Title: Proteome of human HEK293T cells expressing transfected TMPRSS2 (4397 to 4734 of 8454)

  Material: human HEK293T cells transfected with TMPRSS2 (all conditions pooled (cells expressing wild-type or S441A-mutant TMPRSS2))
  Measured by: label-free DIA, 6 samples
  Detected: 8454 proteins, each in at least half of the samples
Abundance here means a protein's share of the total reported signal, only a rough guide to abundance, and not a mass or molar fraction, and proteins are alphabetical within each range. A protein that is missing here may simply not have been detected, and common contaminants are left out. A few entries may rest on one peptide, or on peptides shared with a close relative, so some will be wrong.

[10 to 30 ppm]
AP2-associated protein kinase 1 (AAK1); Putative protein-lysine deacylase ABHD14B (ABHD14B); Monoacylglycerol lipase ABHD6 (ABHD6); Ankyrin repeat and BTB/POZ domain-containing protein 2 (ABTB2); Acyl-CoA dehydrogenase family member 10 (ACAD10); Adrenocortical dysplasia protein homolog (ACD); Actin, aortic smooth muscle (ACTA2); Adenosine deaminase (ADA); Activity-dependent neuroprotector homeobox protein 2 (ADNP2); Arf-GAP with GTPase, ANK repeat and PH domain-containing protein 3 (AGAP3); Alsin (ALS2); Ankyrin repeat domain-containing protein 13A (ANKRD13A); Ankyrin repeat domain-containing protein 27 (ANKRD27); Ankyrin repeat domain-containing protein 46 (ANKRD46); Anthrax toxin receptor 1 (ANTXR1); Cotranscriptional regulator ARB2A (ARB2A); Arfaptin-2 (ARFIP2); Rho GTPase-activating protein 11A (ARHGAP11A); Rho guanine nucleotide exchange factor 11 (ARHGEF11); Rho guanine nucleotide exchange factor 6 (ARHGEF6); AT-rich interactive domain-containing protein 4B (ARID4B); E3 ubiquitin-protein ligase ARIH2 (ARIH2); Armadillo-like helical domain-containing protein 3 (ARMH3); Arylsulfatase A (ARSA); Abnormal spindle-like microcephaly-associated protein (ASPM); Sodium/potassium-transporting ATPase subunit beta-1 (ATP1B1); Calcium-transporting ATPase type 2C member 1 (ATP2C1); Copper-transporting ATPase 2 (ATP7B); Ubiquitin carboxyl-terminal hydrolase BAP1 (BAP1); BRCA1-associated RING domain protein 1 (BARD1).
Bublin coiled-coil protein (BBLN); Bromodomain-containing protein 7 (BRD7); BRI3-binding protein (BRI3BP); Uncharacterized protein C1orf50 (C1orf50); Splicing factor Cactin (CACTIN); Calcium/calmodulin-dependent protein kinase kinase 2 (CAMKK2); F-actin-uncapping protein LRRC16A (CARMIL1); Cytosolic arginine sensor for mTORC1 subunit 2 (CASTOR2); Core-binding factor subunit beta (CBFB); E3 SUMO-protein ligase CBX4 (CBX4); Coiled-coil domain-containing protein 127 (CCDC127); Thyroid transcription factor 1-associated protein 26 (CCDC59); Coiled-coil domain-containing protein 9 (CCDC9); Cyclin-D1-binding protein 1 (CCNDBP1); M-phase inducer phosphatase 3 (CDC25C); Serine/threonine-protein kinase MRCK alpha (CDC42BPA); Cyclin-dependent kinase 12 (CDK12); Cyclin-dependent kinase 16 (CDK16); CDK5 regulatory subunit-associated protein 2 (CDK5RAP2); CUGBP Elav-like family member 2 (CELF2); Centromere protein N (CENPN); Centrosome-associated protein CEP250 (CEP250); Centrosomal protein of 78 kDa (CEP78); Centrosomal protein of 85 kDa (CEP85); CCR4-NOT transcription complex subunit 2 (CNOT2); CCR4-NOT transcription complex subunit 4 (CNOT4); CCR4-NOT transcription complex subunit 7 (CNOT7); Contactin-1 (CNTN1); Cytochrome c oxidase assembly factor 7 (COA7); COMM domain-containing protein 2 (COMMD2).
COMM domain-containing protein 8 (COMMD8); Atypical kinase COQ8B, mitochondrial (COQ8B); Cytochrome c oxidase subunit 7A2-like, mitochondrial (COX7A2L); Serine/threonine-protein phosphatase CPPED1 (CPPED1); CREB-regulated transcription coactivator 2 (CRTC2); Cleavage stimulation factor subunit 2 tau variant (CSTF2T); Cullin-7 (CUL7); DDB1- and CUL4-associated factor 11 (DCAF11); DNA cross-link repair 1A protein (DCLRE1A); Putative ATP-dependent DNA helicase DDX11-like protein 8 (DDX11L8); DENN domain-containing protein 1A (DENND1A); Microprocessor complex subunit DGCR8 (DGCR8); Diacylglycerol kinase epsilon (DGKE); DnaJ homolog subfamily B member 12 (DNAJB12); DnaJ homolog subfamily C member 3 (DNAJC3); Auxilin (DNAJC6); Dedicator of cytokinesis protein 5 (DOCK5); UDP-N-acetylglucosamine--dolichyl-phosphate N-acetylglucosaminephosphotransferase (DPAGT1); Dystrobrevin alpha (DTNA); tRNA-uridine aminocarboxypropyltransferase 2 (DTWD2); Dynein light chain Tctex-type 3 (DYNLT3); Dual specificity tyrosine-phosphorylation-regulated kinase 1A (DYRK1A); Elongin-A (ELOA); Structure-specific endonuclease subunit EME1 (EME1); Band 4.1-like protein 5 (EPB41L5); Bifunctional epoxide hydrolase 2 (EPHX2); Endoplasmic reticulum aminopeptidase 1 (ERAP1); Endoplasmic reticulum-Golgi intermediate compartment protein 1 (ERGIC1); Glutamate-rich protein 1 (ERICH1); Glutamate-rich protein 5 (ERICH5).
Endoplasmic reticulum lectin 1 (ERLEC1); N-acetyltransferase ESCO2 (ESCO2); Steroid hormone receptor ERR1 (ESRRA); Electron transfer flavoprotein regulatory factor 1 (ETFRF1); Protein phosphatase EYA3 (EYA3); Fas apoptotic inhibitory molecule 1 (FAIM); Constitutive coactivator of peroxisome proliferator-activated receptor gamma (FAM120B); Protein FAM76A (FAM76A); Protein FAM91A1 (FAM91A1); Fanconi anemia group B protein (FANCB); Fanconi anemia group E protein (FANCE); Fibrosin-1-like protein (FBRSL1); F-box/LRR-repeat protein 20 (FBXL20); F-box only protein 4 (FBXO4); F-box only protein 46 (FBXO46); F-BAR domain only protein 2 (FCHO2); Bis(5'-adenosyl)-triphosphatase (FHIT); Four and a half LIM domains protein 3 (FHL3); FIGNL1-interacting regulator of recombination and mitosis (FIRRM); Formin-like protein 2 (FMNL2); FAD-dependent oxidoreductase domain-containing protein 1 (FOXRED1); Follistatin-related protein 1 (FSTL1); tRNA (cytidine(32)/guanosine(34)-2'-O)-methyltransferase (FTSJ1); FYVE and coiled-coil domain-containing protein 1 (FYCO1); Tyrosine-protein kinase Fyn (FYN); GA-binding protein subunit beta-1 (GABPB1); Polypeptide N-acetylgalactosaminyltransferase 1 (GALNT1); Gigaxonin (GAN); Glutamine amidotransferase-like class 1 domain-containing protein 1 (GATD1); GTP cyclohydrolase 1 feedback regulatory protein (GCHFR).
ADP-ribosylation factor-binding protein GGA2 (GGA2); Growth hormone-inducible transmembrane protein (GHITM); Glutaredoxin-related protein 5, mitochondrial (GLRX5); Glycolipid transfer protein (GLTP); Guanine nucleotide-binding protein G(s) subunit alpha isoforms short (GNAS); Guanine nucleotide-binding protein G(I)/G(S)/G(O) subunit gamma-7 (GNG7); Protein GOLM2 (GOLM2); Golgi phosphoprotein 3-like (GOLPH3L); RAB6-interacting golgin (GORAB); Golgi SNAP receptor complex member 2 (GOSR2); GPN-loop GTPase 2 (GPN2); GPN-loop GTPase 3 (GPN3); GSK3B-interacting protein (GSKIP); Glutathione synthetase (GSS); Glycogenin-1 (GYG1); Very-long-chain (3R)-3-hydroxyacyl-CoA dehydratase 2 (HACD2); Haloacid dehalogenase-like hydrolase domain-containing protein 3 (HDHD3); Huntingtin-interacting protein 1 (HIP1); Protein Hook homolog 3 (HOOK3); Homeobox protein Hox-D8 (HOXD8); BLOC-2 complex member HPS3 (HPS3); Intraflagellar transport protein 80 homolog (IFT80); Importin-13 (IPO13); Centromere protein R (ITGB3BP); Inositol 1,4,5-trisphosphate-gated calcium channel ITPR2 (ITPR2); Tyrosine-protein kinase JAK1 (JAK1); Histone acetyltransferase KAT2A (KAT2A); Histone acetyltransferase KAT6A (KAT6A); Histone acetyltransferase KAT8 (KAT8); BTB/POZ domain-containing protein KCTD18 (KCTD18).
Ketohexokinase (KHK); Kinesin-like protein KIF13B (KIF13B); Kinesin-like protein KIF1B (KIF1B); Chromosome-associated kinesin KIF4B (KIF4B); Kinesin-associated protein 3 (KIFAP3); Kinesin light chain 2 (KLC2); Kelch-like protein 22 (KLHL22); Kelch-like protein 26 (KLHL26); KICSTOR complex protein kaptin (KPTN); GTPase KRas (KRAS); Serine beta-lactamase-like protein LACTB, mitochondrial (LACTB); La-related protein 1B (LARP1B); Leukocyte receptor cluster member 1 (LENG1); Prolow-density lipoprotein receptor-related protein 1 (LRP1); Leucine-rich repeat-containing protein 14 (LRRC14); Volume-regulated anion channel subunit LRRC8E (LRRC8E); Cation-dependent mannose-6-phosphate receptor (M6PR); Transcription factor MafG (MAFG); DNA helicase MCM9 (MCM9); Mediator of RNA polymerase II transcription subunit 1 (MED1); Molybdate-anion transporter (MFSD5); Calcium uptake protein 2, mitochondrial (MICU2); Mis18-binding protein 1 (MIS18BP1); Muskelin (MKLN1); MAP kinase-interacting serine/threonine-protein kinase 1 (MKNK1); Protein MMS22-like (MMS22L); DBH-like monooxygenase protein 1 (MOXD1); MRG/MORF4L-binding protein (MRGBP); Small ribosomal subunit protein uS5m (MRPS5); Male-specific lethal 1 homolog (MSL1).
MSL complex subunit 3 (MSL3); Cytochrome c oxidase subunit 2 (MT-CO2); Methionine synthase reductase (MTRR); Metaxin-3 (MTX3); NEDD4-binding protein 1 (N4BP1); N-alpha-acetyltransferase 16, NatA auxiliary subunit (NAA16); N-alpha-acetyltransferase 40 (NAA40); H/ACA ribonucleoprotein complex non-core subunit NAF1 (NAF1); Protein NATD1 (NATD1); Nuclear receptor coactivator 6 (NCOA6); Nicastrin (NCSTN); E3 ubiquitin-protein ligase NEDD4-like (NEDD4L); NF-kappa-B inhibitor beta (NFKBIB); NF-X1-type zinc finger protein NFXL1 (NFXL1); NK-tumor recognition protein (NKTR); Glycylpeptide N-tetradecanoyltransferase 2 (NMT2); Nitric oxide-associated protein 1 (NOA1); Nucleolar protein 12 (NOL12); Nitric oxide synthase-interacting protein (NOSIP); Non-structural maintenance of chromosomes element 4 homolog A (NSMCE4A); Diphosphoinositol polyphosphate phosphohydrolase 3-alpha (NUDT10); Kinetochore protein Nuf2 (NUF2); Obscurin-like protein 1 (OBSL1); Oxysterol-binding protein-related protein 6 (OSBPL6); OTU domain-containing protein 3 (OTUD3); Deubiquitinase OTUD6B (OTUD6B); Oxidation resistance protein 1 (OXR1); Prolyl 4-hydroxylase subunit alpha-2 (P4HA2); PAN2-PAN3 deadenylation complex catalytic subunit PAN2 (PAN2); Pantothenate kinase 2, mitochondrial (PANK2).
Poly(rC)-binding protein 4 (PCBP4); Ethanolamine-phosphate cytidylyltransferase (PCYT2); [Pyruvate dehydrogenase (acetyl-transferring)] kinase isozyme 2, mitochondrial (PDK2); All trans-polyprenyl-diphosphate synthase PDSS2 (PDSS2); Polyhomeotic-like protein 1 (PHC1); PHD finger protein 14 (PHF14); PHD finger protein 21A (PHF21A); Phosphatidylserine decarboxylase proenzyme, mitochondrial (PISD); Plakophilin-2 (PKP2); Putative phospholipase B-like 2 (PLBD2); Proteolipid protein 2 (PLP2); Phospholipid phosphatase 3 (PLPP3); Plexin-A1 (PLXNA1); RNA-binding protein PNO1 (PNO1); POU domain, class 3, transcription factor 2 (POU3F2); RING-type E3 ubiquitin-protein ligase PPIL2 (PPIL2); Protein phosphatase 1E (PPM1E); Serine/threonine-protein phosphatase 4 regulatory subunit 3B (PPP4R3B); L-seryl-tRNA(Sec) kinase (PSTK); Tyrosine-protein phosphatase non-receptor type 12 (PTPN12); Receptor-type tyrosine-protein phosphatase gamma (PTPRG); tRNA pseudouridine synthase Pus10 (PUS10); Pygopus homolog 2 (PYGO2); R3H domain-containing protein 1 (R3HDM1); Ras-related protein Rab-24 (RAB24); Ran-binding protein 9 (RANBP9); Ras GTPase-activating protein 2 (RASA2); Probable RNA-binding protein 23 (RBM23); RNA-binding protein 47 (RBM47); Recombining binding protein suppressor of hairless (RBPJ).
Receptor expression-enhancing protein 6 (REEP6); Oligoribonuclease, mitochondrial (REXO2); MHC class II regulatory factor RFX1 (RFX1); Rhomboid domain-containing protein 3 (RHBDD3); E3 ubiquitin-protein ligase RING1 (RING1); AP-4 complex accessory subunit RUSC1 (RUSC1); DNA-binding protein SATB2 (SATB2); Sex comb on midleg-like protein 1 (SCML1); O-phosphoseryl-tRNA(Sec) selenium transferase (SEPSECS); Histone-lysine N-methyltransferase SETD2 (SETD2); SHC-transforming protein 1 (SHC1); E3 ubiquitin-protein ligase SHPRH (SHPRH); Suppressor of IKBKE 1 (SIKE1); Signal-induced proliferation-associated 1-like protein 2 (SIPA1L2); NAD-dependent protein deacylase sirtuin-6 (SIRT6); SLAIN motif-containing protein 1 (SLAIN1); Solute carrier family 12 member 4 (SLC12A4); UDP-galactose translocator (SLC35A2); SLC35A4 upstream open reading frame protein (SLC35A4); Sodium-coupled neutral amino acid symporter 1 (SLC38A1); Slit homolog 2 protein (SLIT2); Mothers against decapentaplegic homolog 3 (SMAD3); SWI/SNF-related matrix-associated actin-dependent regulator of chromatin subfamily A-like protein 1 (SMARCAL1); Guanine nucleotide exchange protein SMCR8 (SMCR8); Gamma-synuclein (SNCG); U11/U12 small nuclear ribonucleoprotein 35 kDa protein (SNRNP35); Sorting nexin-24 (SNX24); Spindlin interactor and repressor of chromatin-binding protein (SPINDOC); 28S rRNA (uridine-N(3))-methyltransferase (SPOUT1); Sequestosome-1 (SQSTM1).
SLIT-ROBO Rho GTPase-activating protein 2 (SRGAP2); Signal recognition particle 19 kDa protein (SRP19); Stomatin (STOM); Syntaxin-3 (STX3); Syntaxin-6 (STX6); Histone-lysine N-methyltransferase SUV39H1 (SUV39H1); Small VCP/p97-interacting protein (SVIP); Transforming acidic coiled-coil-containing protein 1 (TACC1); Serine/threonine-protein kinase TAO2 (TAOK2); Tax1-binding protein 1 (TAX1BP1); TBC1 domain family member 2B (TBC1D2B); Transcription factor AP-4 (TFAP4); Dimethyladenosine transferase 1, mitochondrial (TFB1M); Transcription factor Dp-1 (TFDP1); Trimethylguanosine synthase (TGS1); Rho guanine nucleotide exchange factor TIAM1 (TIAM1); Serine/threonine-protein kinase tousled-like 1 (TLK1); Talin-2 (TLN2); Transmembrane 9 superfamily member 1 (TM9SF1); Transmembrane protein 102 (TMEM102); Putative divalent cation/proton antiporter TMEM165 (TMEM165); Transmembrane protein 177 (TMEM177); Transmembrane protein 192 (TMEM192); Trimethyllysine dioxygenase, mitochondrial (TMLHE); Tropomodulin-1 (TMOD1); Transmembrane protein with metallophosphoesterase domain (TMPPE); DNA topoisomerase 3-alpha (TOP3A); TraB domain-containing protein (TRABD); Tripartite motif-containing protein 3 (TRIM3); E3 ubiquitin-protein ligase TRIM56 (TRIM56).
tRNA selenocysteine 1-associated protein 1 (TRNAU1AP); Tetratricopeptide repeat protein 38 (TTC38); Tubulin epsilon chain (TUBE1); Gamma-tubulin complex component 5 (TUBGCP5); Twinkle mtDNA helicase (TWNK); Non-receptor tyrosine-protein kinase TYK2 (TYK2); UDP-N-acetylhexosamine pyrophosphorylase-like protein 1 (UAP1L1); E3 ubiquitin-protein ligase UBR1 (UBR1); Uridine-cytidine kinase-like 1 (UCKL1); Protein unc-13 homolog B (UNC13B); Uracil phosphoribosyltransferase homolog (UPRT); Vesicle transport protein USE1 (USE1); Ubiquitin carboxyl-terminal hydrolase 36 (USP36); Ubiquitin carboxyl-terminal hydrolase 37 (USP37); Ubiquitin carboxyl-terminal hydrolase 40 (USP40); Ubiquitin carboxyl-terminal hydrolase 8 (USP8); Vang-like protein 1 (VANGL1); Vacuolar protein sorting-associated protein 26C (VPS26C); Vacuolar protein sorting-associated protein 8 homolog (VPS8); Serine/threonine-protein kinase VRK3 (VRK3); WD repeat and coiled-coil-containing protein (WDCP); WD repeat-containing protein 81 (WDR81); WD repeat, SAM and U-box domain-containing protein 1 (WDSUB1); Wee1-like protein kinase (WEE1); Serine/threonine-protein kinase WNK3 (WNK3); Y-box-binding protein 1 (YBX1); Protein YIF1A (YIF1A); Probable splicing factor YJU2B (YJU2B); Protein archease (ZBTB8OS); Zinc finger and BTB domain-containing protein 9 (ZBTB9).
Zinc finger CCCH domain-containing protein 7A (ZC3H7A); Palmitoyltransferase ZDHHC13 (ZDHHC13); Abscission/NoCut checkpoint regulator (ZFYVE19); Zinc finger MYM-type protein 2 (ZMYM2); Transcriptional repressor RHIT (ZNF205); Zinc finger protein 512B (ZNF512B); Zinc finger protein 771 (ZNF771); Zinc finger ZZ-type and EF-hand domain-containing protein 1 (ZZEF1).